**glucan endo-1,3-beta-D-glucosidase (T22E16.90), Arabidopsis thaliana [Q9M2T6]**

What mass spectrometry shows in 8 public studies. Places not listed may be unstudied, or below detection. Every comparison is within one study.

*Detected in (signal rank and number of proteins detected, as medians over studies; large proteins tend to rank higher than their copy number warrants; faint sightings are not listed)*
  leaf trichomes  no. 250 of 940 (1 study)
  seed  no. 1200 of 4600 (2 studies, 770 to 1700)
  seedling  no. 3000 of 6800 (1 study)
  whole plant  no. 3700 of 10000 (1 study)

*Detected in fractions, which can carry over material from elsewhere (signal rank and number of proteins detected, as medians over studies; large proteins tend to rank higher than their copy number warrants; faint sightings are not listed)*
  leaf apoplast, apoplastic fluid (Arabidopsis thaliana with Albugo candida)  no. 360 of 2000 (1 study)
  seed, polysomes  no. 1200 of 6400 (1 study)
  seed, monosomes  no. 1600 of 6300 (1 study)

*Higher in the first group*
  Albugo candida Nc2 infection (10 days) vs uninfected, in apoplastic fluid from leaves of Arabidopsis thaliana: 4.6-fold (n=3)
  Cvi-0 vs Col-0, imbibed seeds, polysomal fraction, in seeds of Arabidopsis thaliana accession Cvi-0 vs seeds of Arabidopsis thaliana accession Col-0: 2.9-fold (n=3)

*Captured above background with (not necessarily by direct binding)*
  M1-linked tetraubiquitin pull-down vs monoubiquitin, in pull-downs from leaves of four-week-old Arabidopsis thaliana plants 24 h after inoculation with Pseudomonas syringae pv. maculicola ES4326: 2.1-fold (n=3)

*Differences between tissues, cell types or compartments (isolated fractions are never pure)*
  purified trichomes vs trichome-depleted leaf, in Arabidopsis thaliana: quantified only in Purified trichomes (n=4)